# Pyrophosphate--fructose 6-phosphate 1-phosphotransferase (EHI_000730), Entamoeba histolytica

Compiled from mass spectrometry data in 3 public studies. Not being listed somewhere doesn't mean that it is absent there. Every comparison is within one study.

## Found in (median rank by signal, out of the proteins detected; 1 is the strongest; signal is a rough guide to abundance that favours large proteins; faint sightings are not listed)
• cultured cells: #130 of 1800 (1 study)

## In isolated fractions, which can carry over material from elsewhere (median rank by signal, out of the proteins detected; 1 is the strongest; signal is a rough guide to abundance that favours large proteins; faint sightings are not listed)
• cultured cells, nucleus: #170 of 730 (1 study)

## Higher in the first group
• Entamoeba histolytica infection vs uninfected, in 3D intestinal tissue model of human colon: quantified only in infected (n=3)